== Acyl-[acyl-carrier-protein]--UDP-N-acetylglucosamine O-acyltransferase (lpxA), Akkermansia muciniphila ==

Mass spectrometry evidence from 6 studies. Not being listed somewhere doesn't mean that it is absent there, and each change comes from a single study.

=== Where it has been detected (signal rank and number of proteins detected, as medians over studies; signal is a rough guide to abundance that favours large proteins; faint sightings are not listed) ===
  cultured cells	#430 of 1400 (5 studies, 190 to 580)

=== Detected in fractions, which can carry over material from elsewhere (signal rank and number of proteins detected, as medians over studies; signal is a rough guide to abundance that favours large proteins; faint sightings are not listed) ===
  cultured cells, extracellular vesicles	#370 of 1600 (1 study)

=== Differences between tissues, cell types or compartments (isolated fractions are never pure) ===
  secreted fractions of Akkermansia muciniphila culture medium | extracellular vesicles vs EV-free supernatant | 4.3× lower (n=3)